## rpmC (Large ribosomal subunit protein uL29), Pseudomonas putida [Q88QM7]

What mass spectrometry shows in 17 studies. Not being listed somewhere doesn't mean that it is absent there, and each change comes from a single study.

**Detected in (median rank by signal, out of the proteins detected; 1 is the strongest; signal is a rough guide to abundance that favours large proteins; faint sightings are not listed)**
• cultured cells [#180 of 1900 (16 studies, middle half 150 to 250)]

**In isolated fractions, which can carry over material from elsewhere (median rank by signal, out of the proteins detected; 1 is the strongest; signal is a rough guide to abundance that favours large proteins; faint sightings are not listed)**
• cultured cells, membranes [#580 of 2400 (1 study)]

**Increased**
• engineered Pseudomonas putida KT2440 strain grown in M9 minimal medium | p-coumarate added to D-alanine and L-malate vs D-alanine and L-malate alone | 1.5× (n=3)
• Pseudomonas putida KT2440 cells | 50 uM PQQ vs DMSO, start-phase culture | 1.8× (n=4)

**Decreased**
• membrane-enriched fraction of cultured Pseudomonas putida BIRD-1 ΔaepXVW mutant cells | 2-aminoethylphosphonate as sole phosphorus source vs low phosphate | 6.2× (n=3)
• Pseudomonas putida KT2440 wild-type strain cultures | acetate vs glucose as carbon source | 2.4× (n=3)
• cells of engineered Pseudomonas putida KT2440 strains | evolved strain LSM1 vs parental strain JE3692, both in high sugar mixture medium | 1.6× (n=4)
• Pseudomonas putida KT2440 engineered strain 2595 | 48 h vs 8 h in deepwell plates | 2.2× (n=3)
• Pseudomonas putida KT2440 CRISPRi strains engineered for isoprenol production | CRISPRi PP_0368+PP_0751+PP_0812+PP_0815 vs control strain | 1.5× (n=3)
• Pseudomonas putida KT2440 CRISPRi strains engineered for isoprenol production | CRISPRi PP_0813+PP_0814+PP_0815 vs control strain | 1.7× (n=3)
• Pseudomonas putida KT2440 CRISPRi strains engineered for isoprenol production | CRISPRi PP_0814+PP_0815+PP_1506 vs control strain | 1.7× (n=3)